## NADH-ubiquinone oxidoreductase 75 kDa subunit, mitochondrial (ndufs1) in Danio rerio

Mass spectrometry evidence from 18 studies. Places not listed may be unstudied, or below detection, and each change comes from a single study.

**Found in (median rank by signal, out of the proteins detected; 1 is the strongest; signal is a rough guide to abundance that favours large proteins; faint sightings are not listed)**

  ventricle; #66 of 5000 (1 study)
  atrium; #68 of 5300 (1 study)
  heart atrium; #47 of 830 (1 study)
  sperm; #190 of 4700 (1 study)
  larva; #140 of 1300 (1 study)
  heart; #160 of 1200 (1 study)
  heart ventricle; #110 of 440 (1 study)
  liver; #480 of 5200 (1 study)
  eye; #280 of 1700 (2 studies, 260 to 300)
  embryo; #230 of 1000 (2 studies, 190 to 270)
  larval trunk; #560 of 5700 (1 study)
  testis; #310 of 1100 (1 study)
  tectum and habenula; #280 of 720 (1 study)
  PAC2 cells; #950 of 6400 (1 study)
  gastrointestinal tract; #490 of 1700 (1 study)
  endothelial cells; #610 of 2000 (1 study)
  medulla oblongata; #380 of 580 (1 study)

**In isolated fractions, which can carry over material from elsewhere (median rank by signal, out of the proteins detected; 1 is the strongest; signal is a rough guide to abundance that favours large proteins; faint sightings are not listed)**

  retina photoreceptors, outer segments; #85 of 1000 (1 study)
  skeletal muscle, mitochondria; #160 of 1100 (1 study)

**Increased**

  zebrafish PAC2 embryonic cell line cultured cells | day 14 (stationary phase) vs day 8 (exponential phase) | 1.5x (n=4)